# Protein numb homolog (Numb), Mus musculus

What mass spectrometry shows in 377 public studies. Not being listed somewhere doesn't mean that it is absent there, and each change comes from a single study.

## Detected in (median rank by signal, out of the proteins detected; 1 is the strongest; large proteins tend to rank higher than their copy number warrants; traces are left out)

glomerular endothelial cells  no. 310 of 4000 (1 study)
glomeruli  no. 620 of 9700 (1 study)
liver endothelial cells  no. 410 of 4100 (1 study)
kidney glomerulus  no. 830 of 8800 (1 study)
liver sinusoidal endothelial cells  no. 730 of 6500 (1 study)
MIN6 cells  no. 1100 of 8300 (1 study)
intestinal crypts  no. 790 of 4100 (1 study)
mast cells  no. 1200 of 6600 (1 study)
microglia  no. 1300 of 6100 (8 studies, middle half 1100 to 1800)
cortex  no. 1400 of 6700 (1 study)
small intestine  no. 1600 of 6000 (2 studies, 1500 to 1600)
lung  no. 1600 of 6000 (16 studies, middle half 1200 to 1900)
colon epithelium (Mus musculus with Citrobacter rodentium)  no. 1600 of 6300 (1 study)
peritoneal macrophages  no. 1700 of 6800 (1 study)
intestine  no. 1800 of 7600 (3 studies, 1000 to 2200)
bone marrow neutrophils  no. 1400 of 4000 (3 studies, 930 to 1900)
gastruloids  no. 1600 of 5000 (1 study)
lung tumor  no. 1700 of 5500 (1 study)
glomerulus  no. 1600 of 5100 (4 studies, 500 to 2200)
spinal cord macrophages  no. 2100 of 8400 (1 study)
thoracic aorta  no. 2000 of 7900 (1 study)
olfactory bulb  no. 1700 of 5200 (2 studies, 1100 to 2300)
colon  no. 2000 of 7500 (5 studies, 1600 to 5400)
bone marrow-derived macrophages  no. 1800 of 6200 (8 studies, middle half 1600 to 2000)
midbrain  no. 1800 of 5100 (1 study)
mesangial cells  no. 1500 of 3500 (1 study)
hepatoma cells  no. 2400 of 8600 (1 study)
cerebellum  no. 2100 of 6600 (5 studies, 1700 to 2600)
large intestine  no. 2200 of 7300 (1 study)
cerebral cortex  no. 2100 of 6500 (10 studies, middle half 1700 to 2500)
brain endothelial cells  no. 1900 of 4900 (4 studies, 1700 to 2300)
intestinal epithelial cells  no. 2300 of 7300 (1 study)
immortalized bone marrow-derived macrophages  no. 1800 of 4400 (5 studies, 1300 to 3000)
prefrontal cortex  no. 2100 of 5600 (4 studies, 1800 to 2500)
podocytes  no. 2100 of 5500 (2 studies, 1400 to 2900)
small intestine epithelium  no. 2000 of 4900 (1 study)
Hoxb8-derived macrophages  no. 2100 of 5100 (2 studies, 2000 to 2100)
frontal cortex  no. 2200 of 5400 (2 studies, 1900 to 2400)
naive CD4+ T cells  no. 2000 of 4500 (1 study)
RAW264.7 cells  no. 2200 of 5100 (4 studies, 1800 to 2800)
stomach  no. 2700 of 7700 (3 studies, 2600 to 3100)
liver  no. 2300 of 5300 (64 studies, middle half 1800 to 2500)
striatum  no. 2400 of 6100 (6 studies, 1600 to 2900)
pancreatic cancer organoids  no. 2200 of 5100 (1 study)
IMG microglial cells  no. 2800 of 7700 (2 studies)
BV-2 cells  no. 2500 of 6200 (3 studies, 1900 to 3600)
cultured microglia  no. 2700 of 7000 (1 study)
brain  no. 2500 of 6000 (26 studies, middle half 2100 to 2800)
jejunum  no. 2800 of 7600 (2 studies, 2500 to 3100)
hepatocytes  no. 2400 of 5300 (4 studies, 1600 to 3400)
late 2-cell embryo  no. 2300 of 5200 (2 studies, 2200 to 2500)
thalamus  no. 3100 of 8800 (1 study)
blood myeloid cells  no. 2500 of 6000 (1 study)
spermatocytes  no. 2700 of 7000 (1 study)
MH22a cells  no. 2600 of 6300 (1 study)
small cell lung cancer cells  no. 2500 of 5700 (1 study)
primary hepatocytes  no. 2300 of 4900 (2 studies, 1700 to 2900)
spleen  no. 3000 of 7800 (6 studies, 2400 to 5400)
activated CD4+ T cells  no. 2300 of 4600 (2 studies)
tenocytes  no. 2700 of 6200 (1 study)
Hoxb8-derived neutrophils  no. 2100 of 3900 (1 study)
late 1-cell embryo  no. 2500 of 5200 (2 studies, 2400 to 2600)
primary neurons  no. 3300 of 9200 (1 study)
embryo head  no. 3000 of 7400 (1 study)
paw skin  no. 2900 of 6900 (2 studies, 2500 to 3300)
colon epithelial cells  no. 2900 of 6800 (3 studies, 1800 to 3200)
cecum  no. 2300 of 4200 (1 study)
macrophages  no. 2600 of 5500 (2 studies, 2400 to 2800)
ML-1 cells  no. 3000 of 7000 (1 study)
Neuro-2a cells  no. 3000 of 7200 (2 studies, 2200 to 3800)
C2C12 cells  no. 2800 of 6100 (2 studies, 1300 to 4200)
synovial fluid cells  no. 2000 of 3100 (1 study)
lung adenocarcinoma cells  no. 2600 of 5500 (1 study)
kidney tubules  no. 2800 of 6100 (2 studies, 2400 to 3100)
colon (Mus musculus with Citrobacter rodentium)  no. 2500 of 4700 (1 study)
iKras PDAC cells  no. 2600 of 5100 (1 study)
kidney  no. 2800 of 5900 (17 studies, middle half 2400 to 3200)
gonadal white adipocytes  no. 3200 of 7600 (1 study)
hippocampus  no. 2800 of 5800 (19 studies, middle half 2100 to 3300)
fibroblasts  no. 3300 of 7900 (1 study)
aorta  no. 2500 of 4600 (2 studies, 2200 to 2800)
lung neutrophils  no. 2300 of 4000 (2 studies, 2300 to 2400)
inhibitory forebrain neurons  no. 2300 of 3800 (1 study)
hippocampal neurons  no. 3200 of 7300 (2 studies, 2000 to 4400)
ovary  no. 3100 of 6900 (2 studies, 2900 to 3300)
nucleus accumbens  no. 2800 of 5400 (1 study)
testis  no. 3300 of 7800 (4 studies, 1400 to 5800)
J774A.1 cells  no. 2900 of 5900 (1 study)
mIMCD-3 cells  no. 2800 of 5100 (2 studies, 2500 to 3000)
subcutaneous adipose tissue  no. 3600 of 8700 (1 study)
immortalized macrophages  no. 2700 of 4900 (1 study)
gastric epithelial cells  no. 2600 of 4400 (1 study)
left ventricle  no. 2700 of 4900 (3 studies, 2700 to 3600)
alveolar type 2 cells  no. 2400 of 3700 (1 study)
pancreatic epithelial cells  no. 2900 of 5400 (1 study)
gonadal adipose tissue  no. 3200 of 6400 (1 study)
bEnd.3 cells  no. 2900 of 5300 (2 studies, 2800 to 3000)
osteoclasts  no. 2300 of 3400 (1 study)
visceral adipose tissue  no. 3700 of 8700 (1 study)
round spermatids  no. 3300 of 7000 (1 study)
right atrium  no. 3000 of 5500 (2 studies, 2600 to 3400)
preosteoclasts  no. 3000 of 5600 (1 study)
BMA3.1A7 cells  no. 3000 of 5500 (1 study)
femur  no. 3200 of 6200 (1 study)
sciatic nerve  no. 3300 of 6700 (4 studies, 2200 to 3800)
right ventricle  no. 2800 of 4900 (2 studies, 2700 to 3000)
bone marrow  no. 3600 of 7600 (2 studies, 2400 to 4800)
pelvis  no. 3200 of 6100 (1 study)
cytotoxic T cells  no. 3100 of 5800 (2 studies, 1900 to 4400)
bone marrow inflammatory monocytes  no. 3400 of 6700 (1 study)
E0771 cells  no. 3200 of 6000 (1 study)
peritoneal exudate cells  no. 2900 of 4700 (1 study)
dentate gyrus  no. 2900 of 4700 (1 study)
heart left ventricle  no. 3000 of 5100 (1 study)
ileum  no. 3300 of 6100 (1 study)
cancer-associated fibroblasts  no. 3100 of 5500 (1 study)
thymus  no. 3800 of 7900 (2 studies, 3600 to 3900)
nucleus pulposus  no. 2800 of 4300 (1 study)
hypothalamus  no. 3600 of 7100 (3 studies, 3500 to 4300)
embryonic stem cells  no. 3400 of 6400 (8 studies, middle half 3000 to 4000)
dorsal root ganglion  no. 4000 of 8800 (2 studies, 3600 to 4500)
soleus muscle  no. 3000 of 4800 (1 study)
heart  no. 3300 of 5900 (7 studies, 2000 to 3800)
anterior presomitic mesoderm  no. 3800 of 7500 (1 study)
CD8+ T cells  no. 3700 of 7100 (7 studies, 3200 to 4900)
CD4+ T cells  no. 3700 of 7100 (5 studies, 2700 to 4300)
forearm bone  no. 3500 of 6400 (1 study)
peritoneal mast cells  no. 3100 of 4700 (1 study)
brown adipose tissue  no. 3500 of 6000 (4 studies, 3300 to 4200)
neural progenitor cells  no. 3600 of 6300 (1 study)
distal colon  no. 3500 of 6000 (1 study)
epididymal white adipose tissue  no. 3700 of 6700 (2 studies, 2900 to 4500)
cardiomyocytes  no. 3400 of 5500 (1 study)
embryonic fibroblasts  no. 3700 of 6600 (12 studies, middle half 3100 to 4000)
adipose tissue  no. 3700 of 6500 (1 study)
Th2 cells  no. 3900 of 7200 (2 studies, 3200 to 4700)
proximal colon  no. 3600 of 5900 (1 study)
posterior presomitic mesoderm  no. 4000 of 7400 (1 study)
somites  no. 4000 of 7500 (1 study)
Paneth cells  no. 3200 of 4600 (1 study)
subcutaneous white adipose tissue  no. 3900 of 7100 (2 studies, 3500 to 4400)
MutuDC cells  no. 3800 of 6400 (1 study)
spermatogonia  no. 4000 of 7300 (1 study)
Ba/F3 cells  no. 3300 of 4900 (1 study)
skin fibroblasts  no. 3500 of 5400 (1 study)
B16-F10 cells  no. 4100 of 7400 (1 study)
forebrain  no. 4200 of 7600 (1 study)
cardiac outflow tract  no. 3800 of 6200 (1 study)
retina  no. 4100 of 7300 (1 study)
AML cells  no. 3600 of 5600 (1 study)
lung fibroblasts  no. 4100 of 7100 (1 study)
NIH-3T3 cells  no. 4000 of 6800 (2 studies, 3700 to 4300)
Hepa 1-6 cells  no. 4300 of 7800 (1 study)
CGR8 cells  no. 3800 of 6000 (1 study)
intestinal organoids  no. 3600 of 5300 (2 studies, 2900 to 4200)
spinal cord stem cell cultures  no. 4500 of 7700 (1 study)
LM3 cells  no. 3900 of 5800 (1 study)
cortical astrocytes  no. 4100 of 6500 (1 study)
pancreatic islets  no. 4800 of 8400 (3 studies, 3500 to 4900)
pancreatic cancer cells  no. 4500 of 7100 (1 study)
diaphragm  no. 4200 of 6100 (1 study)
B cells  no. 4500 of 7000 (2 studies, 4200 to 4900)
T cells  no. 4700 of 7400 (1 study)
cortical neurons  no. 5100 of 8600 (1 study)
pancreas  no. 4800 of 7400 (2 studies, 4600 to 5000)
pluripotent stem cells  no. 4700 of 7000 (1 study)
blood progenitor cells  no. 5200 of 8300 (1 study)
lymph node T cells  no. 4800 of 7000 (1 study)

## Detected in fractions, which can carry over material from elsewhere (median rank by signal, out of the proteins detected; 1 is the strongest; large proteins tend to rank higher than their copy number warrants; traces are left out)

RAW264.7 cells, phagosomes  no. 330 of 2800 (1 study)
liver, mitochondria  no. 510 of 2000 (1 study)
bone marrow neutrophils, neutrophil extracellular traps  no. 1200 of 4600 (1 study)
brain microvessels, microvascular fragments  no. 1800 of 9100 (1 study)
lung, nuclear extract  no. 1700 of 7400 (1 study)

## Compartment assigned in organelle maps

plasma membrane  cortical neurons

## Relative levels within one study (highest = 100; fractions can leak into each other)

glomerular endothelial cells 100, mesangial cells 14, podocytes 14
microglia 100, cultured microglia 45, BV-2 cells 23
lung 100, small intestine 93, brain 81, liver 76, down to subcutaneous white adipose tissue 33
dorsal spinal cord 100, paw skin 58, dorsal root ganglion 55, sciatic nerve 46
frontal cortex 100, olfactory bulb 75, striatum 65, cerebellum 63, down to septum 47

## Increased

cytoplasmic fraction of bone marrow cells from INR leukemic mice co-cultured with bone marrow endothelial cells | Compound 27 Elovl1 inhibitor (5 days) vs vehicle | 1.7-fold (n=3)
membrane fraction of bone marrow cells from INR leukemic mice co-cultured with bone marrow endothelial cells | Compound 27 Elovl1 inhibitor (7 days) vs vehicle | 1.6-fold (n=3)
brain of C57BL/6J mice | 4 weeks vs 1 week of age | 1.8-fold (n=9)
immortalized mouse embryonic fibroblasts | Clpp knockout vs control, both with non-targeting siRNA | quantified only in CLPP KO (n=3)
immortalized mouse embryonic fibroblasts | Lonp1 siRNA knockdown (48 h) vs non-targeting siRNA | quantified only in LONP1 KD (n=3)
immortalized mouse embryonic fibroblasts | Clpp knockout plus Lonp1 knockdown vs control | quantified only in CLPP KO + LONP1 KD (n=3)
neutrophils differentiated from mouse Hoxb8 cells for 4 days vs mouse Hoxb8 cell-derived progenitors, before differentiation | day 4 neutrophils vs day 0 progenitors, control cells | 2.7-fold (n=3)
mini-gut organoids grown from mouse Lgr5+ intestinal stem cells in Matrigel | differentiated enterocyte-like state (Wnt inhibition with IWP-2) vs crypt-like state (Wnt stimulation with CHIR99021) | 2.7-fold (n=3)
mini-gut organoids grown in Matrigel from mouse Lgr5+ intestinal stem cells | differentiated (Wnt inhibition, IWP-2) vs crypt-like (Wnt stimulation, CHIR99021) | 2.9-fold (n=3)
mouse embryonic fibroblast (MEF) cells | osmotic stress (sucrose 450 mosm/L, 24 h) vs control medium, both mock transfected | 2-fold (n=5)
mouse embryonic fibroblast (MEF) cells | osmotic stress (sucrose 450 mosm/L, 24 h) vs control medium, both Bpgm knockdown | 2.3-fold (n=5)
oocytes isolated from mouse ovaries | postnatal day 10 vs day 5 | 2.6-fold (n=6)
primary hepatocytes isolated from liver of adult male C57BL/6NTac mice and 2D-cultured vs liver of adult male C57BL/6NTac mice | 24 h 2D culture of primary hepatocytes vs whole liver | 2.2-fold (n=8)
sorted blood reticulocytes of mice | Ube2h conditional knockout (Vav1-Cre) vs wild type | 1.7-fold (n=3)
sorted blood reticulocytes of mice | Maea conditional knockout (Vav1-Cre) vs wild type | 2-fold (n=2)
right ventricle of adult mice | high-fat diet, L-NAME and chronic hypoxia vs standard chow diet | 1.5-fold (n=4)
right ventricle of adult mice | chronic hypoxia vs standard chow diet (normoxia) | 2-fold (n=4)
sorted male germ cells from mouse testis | zygotene vs leptotene spermatocytes | 1.7-fold (n=3)

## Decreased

primary B cells from mouse lymph nodes | MYCi361 vs untreated, both activated | 1.7-fold (n=3)
membrane fraction of bone marrow cells from INR leukemic mice cultured ex vivo | methyl beta-cyclodextrin (6 h) vs vehicle | 1.5-fold (n=3)
CD8+ T cells from wild-type mice | CD3/CD28 stimulation for 48 h vs not stimulated, Foxk1 knockout | 1.6-fold (n=4)
decellularized extracellular matrix of colon from mice | DSS colitis day 10 vs healthy | 1.6-fold (n=5)
decellularized extracellular matrix of colon from mice | DSS colitis day 38 vs healthy | 2.1-fold (n=5)
decellularized extracellular matrix of colon from mice | DSS colitis day 80 vs healthy | 1.7-fold (n=5)
mouse embryonic fibroblasts and early iPSC colonies during reprogramming with Yamanaka factors | CYLD-deficient vs wild-type, day 4 of reprogramming | 1.7-fold (n=3)
mouse embryonic stem cells (E14TG2a) differentiated towards epiblast-like cells | 48 h of epiblast-like cell induction vs untreated | 1.8-fold (n=4)
mouse embryonic stem cell-derived gastruloids | 72 h vs 0 h | 1.5-fold (n=3)
mouse embryonic stem cell-derived gastruloids | 96 h vs 0 h | 1.6-fold (n=3)
immortalized adult-derived mouse microglial (IMG) cells | LPS (24 h) vs untreated, in Kdm5b knockout cells | 1.5-fold (n=3)
immortalized bone-marrow-derived macrophages from mice | Pam3CSK4 (100 ng/mL, 6 h) vs untreated | 1.6-fold (n=3)
lung tissue of mice | bleomycin vs saline, in Vcan heterozygous mice | 2.5-fold (n=3)
CD11b-positive microglia isolated from cerebrum of mice | APP NL-G-F knock-in vs wild type, 12 months old | 2.1-fold (n=3)
oocyte-like cells (mini-oocytes) induced in culture from mouse embryonic stem cells vs fully grown oocytes collected from ovaries of mice | 4F mini-oocytes (day 21) vs in vivo fully grown oocytes | 2.2-fold (n=3)
oocytes isolated from mouse ovaries | postnatal day 5 vs day 2 | 2.6-fold (n=6)
phagosomes isolated from RAW264.7 mouse macrophages | IFN-γ activation vs resting | 1.5-fold (n=3)
sorted male germ cells from mouse testis | round spermatids vs late diplotene spermatocytes | 1.6-fold (n=3)

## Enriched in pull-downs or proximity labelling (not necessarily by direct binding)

streptavidin pull-downs of V5-FZD4-BioID from mouse bEnd.3 brain endothelial cells vs streptavidin pull-downs of GFP-BioID from mouse bEnd.3 brain endothelial cells | FZD4-BioID pull-down vs GFP-BioID pull-down | 2.5-fold (n=2)
anti-AP-2 alpha and control IgG immunoprecipitates from cerebellum of 8-week-old wild-type mice | AP-2 alpha immunoprecipitation vs control IgG immunoprecipitation | quantified only in AP-2 alpha IP (n=4)
streptavidin pull-downs of TurboID-biotinylated proteins from hippocampus-cortex of adult C57BL/6J mice expressing TurboID in neurons after 5 days of biotin in drinking water | BIN1 isoform 1-TurboID vs cytosolic TurboID proximity labeling | 2.2-fold (n=9)
acyl-biotin exchange pull-downs from immortalized mouse bone marrow-derived macrophages | hydroxylamine-treated vs no-hydroxylamine control, untreated cells | 2.9-fold (n=3)
streptavidin pull-downs from plantar paw skin of adult mice fed biotin water | Advillin-Cre TurboID vs Cre-negative control, both given biotin water | quantified only in TurboID peripheral terminals (n=9)
streptavidin pull-downs from somatosensory cortex of Sim1-Cre mice (layer 5 PT neurons) | PSD-targeted TurboID vs no TurboID | quantified only in Sim1 PSD (n=2)
streptavidin pull-downs of APEX2-biotinylated proteins from the substantia nigra pars compacta of adult mice with Anxa1-Cre-targeted dopamine neurons | Anxa1-Cre APEX2 pull-down vs Cre-negative control, Lrrk2 G2019S vehicle | 5.9-fold (n=3)

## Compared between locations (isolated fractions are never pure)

Mus musculus | cerebellum vs frontal cortex | 1.6-fold lower (n=8)
Mus musculus | distal vs proximal colon epithelium | 1.6-fold lower (n=4)
Mus musculus | dorsal spinal cord vs dorsal root ganglia | 1.8-fold higher (n=6)
Mus musculus | hippocampus vs cerebral cortex | 1.9-fold lower (n=16)
Mus musculus | kidney vs brain | 1.5-fold lower (n=2)
Mus musculus nuclear extract | kidney vs liver, ZT4 | 1.7-fold lower (n=3)
Mus musculus nuclear extract | kidney vs liver, ZT7 | 1.8-fold lower (n=3)
Mus musculus nuclear extract | kidney vs liver, ZT10 | 1.5-fold lower (n=3)
heart tissue of mice | left atrium vs left ventricle | 2.6-fold lower (n=3)
Mus musculus nuclear extract | lung vs liver, ZT10 | 1.9-fold higher (n=3)
Mus musculus | mesangial cells vs endothelial cells | 6.9-fold lower (n=5)
mouse neural stem cells | nucleus vs whole cell input | 2.1-fold higher (n=4)
mouse neural stem cells | nucleus vs cytosol | 2.8-fold higher (n=4)
Mus musculus | podocytes vs endothelial cells | 6.6-fold lower (n=5)

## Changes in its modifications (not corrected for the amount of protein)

S229 phosphorylation (Q9QZS3): mouse 3T3-L1 adipocytes differentiated in culture | insulin (100 nM, 10 min) vs no insulin, in control cells | 16-fold higher (n=6)
S238 phosphorylation (Q9QZS3): mouse 3T3-L1 adipocytes differentiated in culture | antimycin A vs untreated, both insulin-stimulated | 3.7-fold lower (n=4)
S244 phosphorylation (Q9QZS3): mouse Ba/F3 pro-B cells expressing JAK2 | EPO vs untreated, wild-type JAK2 | 2.5-fold higher (n=4)
S244 phosphorylation (Q9QZS3): mouse Ba/F3 pro-B cells expressing JAK2 | ruxolitinib and EPO vs EPO alone, wild-type JAK2 | 3-fold lower (n=4)
S244 phosphorylation (Q9QZS3): mouse embryonic stem cells (E14TG2a) differentiated towards epiblast-like cells | 5 min of epiblast-like cell induction vs untreated | 4.8-fold higher (n=4)
S244 phosphorylation (Q9QZS3): mouse embryonic stem cells (E14TG2a) differentiated towards epiblast-like cells | 30 min of epiblast-like cell induction vs untreated | 6.8-fold higher (n=4)
S427 phosphorylation (Q9QZS3): ULK1/ULK2 double knockout mouse embryonic fibroblasts | HBSS starvation (1 h) vs fed DMEM, in ULK1-re-expressing cells | 2.4-fold higher (n=5)
S636 phosphorylation (Q9QZS3): mouse 3T3-L1 adipocytes differentiated in culture | dexamethasone vs untreated, both insulin-stimulated | 2.1-fold higher (n=4)
S636 phosphorylation (Q9QZS3): mouse 3T3-L1 adipocytes differentiated in culture | dexamethasone vs untreated, both unstimulated | 2.1-fold higher (n=4)
S636 phosphorylation (Q9QZS3): mouse Ba/F3 pro-B cells expressing JAK2 V617F | MEK inhibitor vs DMSO | 2.2-fold higher (n=4)
S636 phosphorylation (Q9QZS3): mouse Ba/F3 pro-B cells expressing JAK2 V617F | Ybx1 shRNA knockdown vs non-targeting shRNA | quantified only in Ybx1 knockdown (n=4)
S636 phosphorylation (Q9QZS3): mouse Ba/F3 cells expressing FLT3-ITD with the insertion in the juxtamembrane domain | quizartinib (24 h) vs untreated | 2.7-fold higher (n=4)